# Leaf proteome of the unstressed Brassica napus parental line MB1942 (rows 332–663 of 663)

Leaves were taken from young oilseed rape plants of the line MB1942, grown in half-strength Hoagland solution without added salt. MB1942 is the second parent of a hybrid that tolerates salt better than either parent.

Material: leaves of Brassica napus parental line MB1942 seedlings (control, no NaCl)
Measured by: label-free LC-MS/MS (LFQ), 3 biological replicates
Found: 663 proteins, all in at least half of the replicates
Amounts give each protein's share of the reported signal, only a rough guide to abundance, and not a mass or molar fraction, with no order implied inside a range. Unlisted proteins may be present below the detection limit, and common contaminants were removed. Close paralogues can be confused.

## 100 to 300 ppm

| Gene or accession | Description |
| --- | --- |
| A0A078C007 | Adenosine kinase 2 |
| A0A078C163 | Serine hydroxymethyltransferase 3 |
| A0A078C4U0 | Ketol-acid reductoisomerase |
| A0A078C6T4 | Putative uncharacterized protein |
| A0A078CB24 | Glutathione S-transferase L2 |
| A0A078CEH0 | Annexin D1 |
| A0A078CPY9 | Glutathione S-transferase U19 |
| A0A078CRW2 | Probable plastid-lipid-associated protein 13 |
| A0A078CTH6 | Omega-amidase |
| A0A078CYI7 | Aleurain-like protease |
| A0A078D0U6 | 60S ribosomal protein L28-1 |
| A0A078DDY1 | 50S ribosomal protein L13 |
| A0A078DFM5 | Protein TOC75-4 |
| A0A078DGN3 | General regulatory factor 1 |
| A0A078DKM4 | 23.6 kDa heat shock protein |
| A0A078DNA5 | Proteasome subunit alpha type-7-B |
| A0A078DWP6 |  |
| A0A078DZ59 | ATP-dependent Clp protease ATP-binding subunit CLPT2 |
| A0A078E0Y2 | Delta-1-pyrroline-5-carboxylate synthase A |
| A0A078EB05 | Aconitate hydratase 3 |
| A0A078ECP5 | Carbamoyl-phosphate synthase large chain |
| A0A078EI59 | Delta-aminolevulinic acid dehydratase 1 |
| A0A078EUF2 | Glutathione S-transferase L3 |
| A0A078EUM1 | Proteasome subunit beta type-3-A (EC 3.4.25.1) |
| A0A078EWC1 | Probable elongation factor 1-gamma 2 |
| A0A078EWE0 | Leucine-rich repeat (LRR) family protein |
| A0A078EX91 | F10K1.25 protein |
| A0A078F0I9 | Leucine--tRNA ligase |
| A0A078F565 | Elongation factor Ts |
| A0A078F7J0 | PsbP domain-containing protein 1 |
| A0A078F9Z9 | Pyrroline-5-carboxylate reductase (EC 1.5.1.2) |
| A0A078FAI5 | Calvin cycle protein CP12-3 |
| A0A078FED1 | ACT domain-containing protein |
| A0A078FKR0 | SQD1 |
| A0A078FKS8 | Chlorophyll a-b binding protein |
| A0A078FM43 | 40S ribosomal protein S15-1 |
| A0A078FQG6 | 50S ribosomal protein L29(CL29) |
| A0A078FSF5 | Protoporphyrinogen/coproporphyrinogen III oxidase |
| A0A078FTB8 | Probable voltage-gated potassium channel subunit beta (K(+) channel subunit beta) |
| A0A078FVI0 | Isocitrate dehydrogenase (EC 1.1.1.42) |
| A0A078G355 | Phosphoglucan, water dikinase(EC 2.7.9.5) |
| A0A078G6E7 | ATP-dependent Clp protease proteolytic subunit |
| A0A078G747 | Photosynthetic NDH subunit of lumenal location 1 |
| A0A078GHL8 | At5g47720 protein |
| A0A078GM45 | Glycine--tRNA ligase1 (EC 6.1.1.14) |
| A0A078GT97 | EMBRYO DEFECTIVE 3147 |
| A0A078H348 | Bifunctional UDP-glucose 4-epimerase and UDP-xylose 4-epimerase 1 (EC 5.1.3.2) |
| A0A078H4F2 | Glycine cleavage system H protein 1 |
| A0A078H7K4 | At1g49750 protein |
| A0A078HC00 | GDSL-like Lipase/Acylhydrolase superfamily protein |
| A0A078HDW3 | At3g08590 protein |
| A0A078HFB5 | Voltage dependent anion channel 2 |
| A0A078HGM9 | Elongation factor P (EF-P) family protein (Putative elongation factor P |
| A0A078HL91 | Thylakoid soluble phosphoprotein |
| A0A078HQY4 | RNA binding Plectin/S10 domain-containing protein |
| A0A078HSE9 | Succinyl-CoA synthetase (EC 6.2.1.5) |
| A0A078HUW3 | RGG repeats nuclear RNA binding protein C |
| A0A078HX00 | 40S ribosomal protein S3a-2 |
| A0A078HXH8 | Probable phosphoglucomutase 1(EC 5.4.2.2) |
| A0A078IG19 | Glyoxylate reductase 2 |
| A0A078IMU3 | Cysteine proteinase inhibitor 6 |
| A0A078IR47 | 14-3-3-like protein GF14 |
| A0A078IWI0 | ThiaminC |
| A0A078IX51 | Cell division control protein 48 homolog A (AtCDC48a) |
| A0A078J0I9 | Dihydrolipoyllysine-residue acetyltransferase component 2 of pyruvate dehydrogenase complex(EC 2.3.1.12) |
| A0A078J0V4 | Probable glutamyl endopeptidase(EC 3.4.21.-) |
| A0A078J1V7 | NAD(P)-linked oxidoreductase superfamily protein |
| A0A078J319 | V-type proton ATPase catalytic subunit A(EC 3.6.3.14) |
| A0A078J4P2 | Aluminum induced protein with YGL and LRDR motifs |
| A0A078J704 | Eukaryotic translation initiation factor 3 subunit 7 |
| A0A078J8F9 | PsbP-like protein 1(OEC23-like protein 4) |
| A0A078J904 | Cysteine proteinase RD21A (EC 3.4.22.-) |
| A0A078JFL2 | Chlorophyllide a oxygenase |
| A0A078JHY0 | PsbP-like protein 1 |
| A0A078JMF8 | Acetylornithine aminotransferase (ACOAT) (EC 2.6.1.11) |
| A0A078K0J7 | GDSL esterase/lipase |
| A0A0F6MY86 | Magnesium-chelatase subunit ChlI-1(Mg-chelatase subunit I-1) (EC 6.6.1.1) |
| A0A0H4AKW3 | Gamma-aminobutyrate transaminase POP2 (EC 2.6.1.96) |
| A0A141LKF3 | Lactoylglutathione lyase (EC 4.4.1.5) |
| Q42625 | Glutamine synthetase cytosolic isozyme 1-1 (EC 6.3.1.2) |
| Q941Q2 | Anaerobic nitrite reductase HB2 |

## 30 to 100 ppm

| Id | Protein name |
| --- | --- |
| A0A078BSK3 | Adenine nucleotide alpha hydrolases-like superfamily protein |
| A0A078BVX4 | Lysine-ketoglutarate reductase/saccharopine dehydrogenase bifunctional enzyme |
| A0A078C139 | Soluble inorganic pyrophosphatase 6 |
| A0A078C2X9 | NADPH-dependent oxidoreductase 2-alkenal reductase |
| A0A078C8M2 | Catalase-2 |
| A0A078CAJ5 | Probable mediator of RNA polymerase II transcription subunit 37c |
| A0A078CCD5 | Zinc finger BED domain-containing protein DAYSLEEPER |
| A0A078CCF0 | Phosphoenolpyruvate carboxykinase (ATP) PEP carboxykinase PEPCK |
| A0A078CDQ6 | Mitochondrial outer membrane protein porin 1 |
| A0A078CLX0 | Probable carboxylesterase 13 |
| A0A078CMG3 | D-3-phosphoglycerate dehydrogenase 1 |
| A0A078CRW1 | CBBY-like protein AtCbby |
| A0A078CTJ6 | Probable plastid-lipid-associated protein 10 |
| A0A078CTS9 | Auxin-responsive GH3 family protein |
| A0A078CUH9 | 40S ribosomal protein S14-2 |
| A0A078CW69 | Porphobilinogen deaminase |
| A0A078CXG3 | 2-isopropylmalate synthase 1 |
| A0A078CXR7 | NADPH-dependent thioredoxin reductase 3 NTR3 |
| A0A078CXT7 | 60S ribosomal protein L10-1 |
| A0A078CYF4 | E3 ubiquitin-protein ligase |
| A0A078D1P0 | 20S proteasome beta subunit E1 |
| A0A078D306 | 50S ribosomal protein L3-1 |
| A0A078D5V6 | Peptidyl-prolyl cis-trans isomerase |
| A0A078D7L2 | Cyanate hydratase Cyanase |
| A0A078D820 | 5-methyltetrahydropteroyltriglutamate--homocysteine methyltransferase 2 |
| A0A078D9F0 | 30S ribosomal protein S9 |
| A0A078DDT7 | Metacaspase-4 |
| A0A078DH40 | PsbP domain-containing protein 3 |
| A0A078DH94 | Pectin acetylesterase 11 |
| A0A078DIY0 | Rhodanese-like/PpiC domain-containing protein 12 |
| A0A078DNC6 | Pyruvate dehydrogenase E1 component subunit alpha-3 |
| A0A078DND2 | Arginase 2 |
| A0A078DSM2 | Actin-8 |
| A0A078DUR3 | Argininosuccinate synthase |
| A0A078DXL8 | Puromycin-sensitive aminopeptidase |
| A0A078E092 | Glutathione reductase |
| A0A078E126 | Arginine--tRNA ligase |
| A0A078EB73 | Pectinesterase/pectinesterase inhibitor 3 |
| A0A078EBY6 | Ketol-acid reductoisomerase |
| A0A078EDI6 | Tubulin beta-3 chain |
| A0A078EE81 | 17.4 kDa class I heat shock protein |
| A0A078EEA8 | Probable carotenoid cleavage dioxygenase 4 |
| A0A078EEE0 | NAD(P)-binding Rossmann-fold superfamily protein |
| A0A078EJ17 | Nascent polypeptide-associated complex subunit alpha-like protein 3 |
| A0A078EK36 | Peptidase M20/M25/M40 family protein |
| A0A078ELP3 | Delta-1-pyrroline-5-carboxylate dehydrogenase 12A1 |
| A0A078ES56 | Probable phosphoglucomutase |
| A0A078EU92 | Chaperonin 60 subunit alpha 1 |
| A0A078EXH4 | Probable acyl-CoA dehydrogenase IBR3 |
| A0A078F185 | Serine--tRNA ligase |
| A0A078F2B1 | P-loop containing nucleoside triphosphate hydrolases superfamily protein |
| A0A078F418 | Pectate lyase (EC 4.2.2.2) |
| A0A078F4A0 | DPP6 N-terminal domain-like protein |
| A0A078F5D8 | 40S ribosomal protein S2-1 |
| A0A078F857 | Pectin acetylesterase (EC 3.1.1.-) |
| A0A078F9X4 | 50S ribosomal protein L10(CL10) |
| A0A078FAH6 | Ubiquitin-40S ribosomal protein S27a-3 |
| A0A078FDD6 | Peptidyl-prolyl cis-trans isomerase CYP28 |
| A0A078FER4 | BnaA09g40530D protein |
| A0A078FKC6 | Protein phosphatase 2A subunit A2 |
| A0A078FNZ1 | Phosphoenolpyruvate carboxylase family protein |
| A0A078FQ48 | Bifunctional monothiol glutaredoxin-S16(EC 3.1.-.-) |
| A0A078FQL8 | 14-3-3-like protein GF14 omega |
| A0A078FSD2 | RNA-binding (RRM/RBD/RNP motifs) family protein |
| A0A078FV37 | BolA-like family protein |
| A0A078G092 | Proline dehydrogenase |
| A0A078G2K1 | Remorin (DNA-binding protein) |
| A0A078GA43 | Alternative NAD(P)H-ubiquinone oxidoreductase C1 (EC 1.6.5.9) |
| A0A078GFI9 | Heat shock protein 70 (Hsp 70) family protein |
| A0A078GIJ9 | Fe(3+)-Zn(2+) purple acid phosphatase 12 |
| A0A078GKX8 | 60S ribosomal protein L9-2 |
| A0A078GPG4 | CAP160 protein |
| A0A078GPW1 | Alpha-soluble NSF attachment protein 2 (Alpha-SNAP2) |
| A0A078GQS1 | 26S proteasome regulatory subunit 6A homolog A |
| A0A078GYP7 | Thioredoxin reductase 2 (EC 1.8.1.9) |
| A0A078H1E0 | Actin depolymerizing factor 3 |
| A0A078H2Z1 | Cationic amino acid transporter 1 |
| A0A078H2Z3 | Calreticulin-2 |
| A0A078H3P5 | FAD/NAD(P)-binding oxidoreductase family protein |
| A0A078H5B4 | Transcriptional coactivator/pterin dehydratase |
| A0A078H5T3 | At1g09310 protein |
| A0A078H905 | Thiosulfate/3-mercaptopyruvate sulfurtransferase |
| A0A078H9U1 | Endoplasmin homolog |
| A0A078HA16 | Protoporphyrin O-methyltransferase |
| A0A078HB40 | ATP-dependent Clp protease proteolytic subunit-related protein 4 |
| A0A078HHJ9 | Superoxide dismutase (EC 1.15.1.1) |
| A0A078HJG5 | Fasciclin-like arabinogalactan protein 13 |
| A0A078HK06 | Probable pterin-4-alpha-carbinolamine dehydratase |
| A0A078HR70 | Glutamate decarboxylase 2 (GAD 2) (EC 4.1.1.15) |
| A0A078HWQ9 | Delta-1-pyrroline-5-carboxylate synthase B (P5CS 2) |
| A0A078I1N1 | Metallopeptidase M24 family protein |
| A0A078I1Y7 | Malate dehydrogenase 2 |
| A0A078I2C5 | Aldehyde dehydrogenase family 2 member B4 |
| A0A078I2I8 | Alanine--tRNA ligase (EC 6.1.1.7) |
| A0A078I6V6 | Assimilatory sulfite reductase (ferredoxin)(AtSiR) (EC 1.8.7.1) |
| A0A078IC92 | Translation initiation factor IF-2 |
| A0A078IEI5 | V-type proton ATPase subunit H (V-ATPase subunit H) |
| A0A078IH04 | Citrate synthase (EC 2.3.3.16) |
| A0A078IMD0 | NAD-dependent malic enzyme 2 (EC 1.1.1.39) |
| A0A078IMW8 | Dicarboxylate diiron protein, putative (Crd1) |
| A0A078IN19 | Aluminum induced protein with YGL and LRDR motifs |
| A0A078INL7 | Inositol-1-monophosphatase (EC 3.1.3.25) |
| A0A078INP6 | PGR5-like B |
| A0A078IS30 | Probable mediator of RNA polymerase II transcription subunit 37c |
| A0A078IT30 | 40S ribosomal protein S7-2 |
| A0A078ITJ0 | Eukaryotic translation initiation factor 3 subunit G (eIF3g) |
| A0A078IW00 | Thylakoid soluble phosphoprotein |
| A0A078J017 | Adenine phosphoribosyl transferase 1 |
| A0A078J0R2 | Probable fructokinase-1 (EC 2.7.1.4) |
| A0A078J0S8 | Probable cinnamyl alcohol dehydrogenase 9 (AtCAD9) (EC 1.1.1.195) |
| A0A078J1U3 | Succinate dehydrogenase [ubiquinone] flavoprotein subunit 1(EC 1.3.5.1) |
| A0A078J5R3 | Sorbitol dehydrogenase (EC 1.1.1.14) |
| A0A078J609 | 26S proteasome regulatory subunit 6B homolog |
| A0A078J6M0 | SOUL heme-binding family protein |
| A0A078J7H6 | Phosphatase IMPL1(EC 3.1.3.25) |
| A0A078J9H5 | Leucine-rich repeat (LRR) family protein |
| A0A078J9Q1 | UDP-arabinopyranose mutase 1 (EC 5.4.99.30) |
| A0A078JBF0 | Quinone reductase family protein |
| A0A078JBL3 | 17.4 kDa class III heat shock protein |
| A0A078JG29 | Glutathione S-transferase F3(EC 2.5.1.18) |
| A0A078JJ38 | Glycine cleavage system H protein 1 |
| A0A078JJ77 | Gamma carbonic anhydrase 2(AtCA2) (GAMMA CA2) (EC 4.2.1.-) |
| A0A078JKZ0 | Malate dehydrogenase 2 |
| A0A078JR60 | APS1 |
| A0A078JRE0 | Gamma carbonic anhydrase-like 2(AtCAL2) (GAMMA CAL2) |
| A0A078JRK8 | Photosystem I reaction center subunit IV A |
| A0A078JVB3 | Glutathione S-transferase F8 (EC 2.5.1.18) |
| A0A078JXN5 | Soluble inorganic pyrophosphatase 6(EC 3.6.1.1) |
| A0A078JZN7 | Peptidase M20/M25/M40 family protein |
| A0A078K1K4 | Nuclear transport factor 2B |
| A0A0A7P8F0 | Beta carbonic anhydrase 4 (AtbCA4) (AtbetaCA4) (EC 4.2.1.1) |
| C5IUM6 | L-ascorbate peroxidase T(EC 1.11.1.11) |
| D1L8R4 | Photosystem II CP47 reaction center protein (PSII 47 kDa protein) (Protein CP-47) |
| P21241 | RuBisCO large subunit-binding protein subunit beta, chloroplastic |
| P39867 | Nitrate reductase [NADH], clone PBNBR1405 |
| P68177 | Thioredoxin H-type 1 |
| P93065 | Myrosinase binding protein |
| Q8S4V9 | Glutathione peroxidase 7 |
| Q93X62 | 3-oxoacyl-[acyl-carrier-protein] reductase 1, chloroplastic |
| Q96337 | Long-chain-fatty-acid--[acyl-carrier-protein] ligase AEE15(EC 6.2.1.20) |
| Q9FT10 | 26S proteasome regulatory subunit 4 homolog A |
| S5Q913 | Aquaporin PIP1-2 (AtPIP1-2) |

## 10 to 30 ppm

| Gene or accession | Protein |
| --- | --- |
| A0A075MAZ2 | Delta-1-pyrroline-5-carboxylate synthase |
| A0A078BVH9 |  |
| A0A078BW91 | Cyclase-associated protein 1 |
| A0A078C8U9 | Prolyl oligopeptidase family protein |
| A0A078CFD3 | Uncharacterized protein At2g17340 |
| A0A078CHA1 | 4-hydroxy-3-methylbut-2-enyl diphosphate reductase |
| A0A078CHH0 | AIG2-like protein A |
| A0A078CJH5 | ATP synthase beta chain |
| A0A078CMX2 | Cell division protein FtsZ homolog 2-2 |
| A0A078D139 | Peroxidase |
| A0A078D4Z1 | Probable plastid-lipid-associated protein 3 |
| A0A078DGK5 | Protein disulfide isomerase-like 1-2 |
| A0A078DII3 | PsbP domain-containing protein 4 |
| A0A078DJ73 | Early nodulin-like protein 2 |
| A0A078DL02 | Small ubiquitin-related modifier 1 |
| A0A078DP62 | 5'-methylthioadenosine/S-adenosylhomocysteine nucleosidase |
| A0A078DPS3 | RNA-binding protein CP29B |
| A0A078DQ12 | Thioredoxin-like protein AAED1 |
| A0A078E0S4 | Plant basic secretory protein (BSP) family protein |
| A0A078E1N0 | 3-phosphoshikimate 1-carboxyvinyltransferase |
| A0A078E1U7 | Eukaryotic aspartyl protease family protein |
| A0A078E2M7 | Light-harvesting complex-like protein OHP2 |
| A0A078E3D6 | p-loop containing nucleoside triphosphate hydrolases superfamily protein |
| A0A078E9I5 | 17.8 kDa class I heat shock protein |
| A0A078EKT7 | Photosystem II CP43 reaction center protein |
| A0A078ER91 | Dynamin-2A |
| A0A078EUX7 | Peptide methionine sulfoxide reductase A4 |
| A0A078EX55 | ATP-dependent zinc metalloprotease FTSH 8 |
| A0A078F077 | Senescence/dehydration-associated protein-like protein |
| A0A078F101 | Chloroplastic import inner membrane translocase subunit HP30-1 |
| A0A078F385 | Phosphoribosylformylglycinamidine cyclo-ligase(EC 6.3.3.1) |
| A0A078FJF0 | Pyruvate kinase (EC 2.7.1.40) |
| A0A078FMN3 | Dihydrolipoamide acetyltransferase |
| A0A078FWN9 | Chaperonin CPN60-like 1(HSP60-like 1) |
| A0A078G803 | Hydroxymethylbilane synthase |
| A0A078GJJ3 | Aminopeptidase P1 |
| A0A078GL74 | Mitochondrial import receptor subunit TOM40-1 |
| A0A078GLU9 | 6-phosphogluconate dehydrogenase(EC 1.1.1.44) |
| A0A078GRE2 | Aminopeptidase P2, (AtAPP2), (EC 3.4.11.9) |
| A0A078GUT8 | Protochlorophyllide reductase B (EC 1.3.1.33) |
| A0A078GY56 | Anther-specific proline-rich protein APG |
| A0A078GZG0 | Nascent polypeptide-associated complex (NAC), alpha subunit family protein |
| A0A078H5Q9 | ATP-citrate synthase beta chain protein 2 (ATP-citrate synthase B-2) (EC 2.3.3.8) |
| A0A078H7C1 | Importin subunit alpha-2 (IMPa-2) |
| A0A078H7D0 | Inosine-5'-monophosphate dehydrogenase 2 (EC 1.1.1.205) |
| A0A078H7X0 | Ribosomal protein L7Ae-like |
| A0A078H8H5 | [Fructose-bisphosphate aldolase]-lysine N-methyltransferase(EC 2.1.1.259) |
| A0A078HD31 | At3g02090 protein |
| A0A078HET1 | Aldehyde dehydrogenase family 2 member B4(EC 1.2.1.3) |
| A0A078HG51 | Nitrilase 2 (EC 3.5.5.1) |
| A0A078HJ36 | 5-methyltetrahydropteroyltriglutamate--homocysteine methyltransferase 1 (EC 2.1.1.14) |
| A0A078HK35 | Peroxidase 32 (Atperox P32) (EC 1.11.1.7) |
| A0A078HLS5 | Haloacid dehalogenase-like hydrolase (HAD) superfamily protein |
| A0A078HU02 | Plastidial pyruvate kinase 1(EC 2.7.1.40) |
| A0A078HXL2 | 14-3-3-like protein GF14 psi |
| A0A078HYP2 | Uncharacterized protein At2g34460 |
| A0A078I4I1 | Guanosine nucleotide diphosphate dissociation inhibitor 2 (AtGDI2) |
| A0A078I8U9 | Soluble inorganic pyrophosphatase 2 (EC 3.6.1.1) |
| A0A078IU45 | CURVATURE THYLAKOID protein |
| A0A078IVG9 | DnaJ/Hsp40 cysteine-rich domain superfamily protein |
| A0A078IVN3 | Protein STRICTOSIDINE SYNTHASE-LIKE 9 (AtSSL9) |
| A0A078IY82 | Heat shock protein 21 |
| A0A078IZY9 | E3 ubiquitin-protein ligase UPL2 (Ubiquitin-protein ligase 2) (EC 2.3.2.26) |
| A0A078J2P8 | 3-hydroxyisobutyryl-CoA hydrolase 1 (EC 3.1.2.4) |
| A0A078J784 | Aspartate aminotransferase(EC 2.6.1.1) |
| A0A078J995 | Mitochondrial outer membrane protein porin 3 |
| A0A078JA90 | Fatty acid 2-hydroxylase 2 |
| A0A078JGW9 | Aspartate aminotransferase isozyme 1 |
| A0A078JI52 | Plasma-membrane associated cation-binding protein 1 |
| A0A078JPM9 | 26S proteasome non-ATPase regulatory subunit 8 homolog A |
| A0A078JSG6 | 4-coumarate--CoA ligase-like 7 (EC 6.2.1.-) |
| A0A078JWG5 | RNA-binding (RRM/RBD/RNP motifs) family protein |
| A0A078JZ77 | 15-cis-phytoene desaturase/chromoplastic (EC 1.3.5.5) |
| A0A078K1Z4 | DEAD-box ATP-dependent RNA helicase 6 (EC 3.6.4.13) |
| E3US75 | Myrosinase 1 |
| G1EIM3 | 22.0 kDa heat shock protein (AtHsp22.0) |
| Q6R1M8 | Proteasome subunit beta type (EC 3.4.25.1) |
| Q9FUM5 | Stress-induced protein KIN2 |
| T2C628 | Phospholipase D alpha 1 (AtPLDalpha1) (PLD alpha 1) (EC 3.1.4.4) |

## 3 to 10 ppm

| Id | Name |
| --- | --- |
| A0A078BSG1 | Uridine 5'-monophosphate synthase UMP synthase |
| A0A078D8F6 | Protein TIC 40 |
| A0A078DAM4 | Uncharacterized protein |
| A0A078DJZ3 | SPFH/Band 7/PHB domain-containing membrane-associated protein family |
| A0A078DU76 | Phosphorylase superfamily protein |
| A0A078E3F9 | Magnesium-chelatase subunit ChlD |
| A0A078F604 | Adenine nucleotide alpha hydrolases-like superfamily protein |
| A0A078F7G0 | Alpha/beta-Hydrolases superfamily protein |
| A0A078GQL6 | Dynamin-related protein 1A (Dynamin-like protein 1) |
| A0A078GT28 | Beta carbonic anhydrase 5(AtbCA5) (AtbetaCA5) (EC 4.2.1.1) |
| A0A078H1K3 | AICARFT/IMPCHase bienzyme family protein |
| A0A078H5V1 | Subtilisin-like protease SBT1.4 (EC 3.4.21.-) |
| A0A078HCK2 | BnaA01g24310D protein |
| A0A078HVL1 | 50S ribosomal protein L21(CL21) |
| A0A078I603 | Aspartyl aminopeptidase (Aspartyl aminopeptidase-like protein) |
| A0A078IDE0 | Dihydroneopterin aldolase 1 (EC 4.1.2.25) |
| A0A078IH81 | Uncharacterized protein |
| A0A078IXU2 | Isovaleryl-CoA dehydrogenase(IVD) (EC 1.3.8.4) |
| A0A078JNC3 | Berberine bridge enzyme-like 16 (EC 1.1.1.-) |
| D1L8U6 | 30S ribosomal protein S15 |
| P39868 | Nitrate reductase [NADH], clone PBNBR1412 |
| Q05767 | Acetolactate synthase(EC 2.2.1.6) |
| Q69BP4 | Dehydrin |
| Q6QIW1 | Acetyl-coenzyme A carboxylase carboxyl transferase subunit alpha(ACCase subunit alpha) (EC 2.1.3.15) |
| Q7Y0H9 | 40S ribosomal protein S6-1 |
| Q94IA5 | Glutamate dehydrogenase 2 |

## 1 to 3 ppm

| Gene or accession | Protein name |
| --- | --- |
| A0A078E2B5 | Probable 3-hydroxyisobutyrate dehydrogenase-like 1 |
| A0A078FFY9 | T19F6.7 protein |
| A0A078FGM1 | Fructose-bisphosphate aldolase 1 |
| A0A078JRL6 | Probable 2-carboxy-D-arabinitol-1-phosphatase (EC 3.1.3.63) |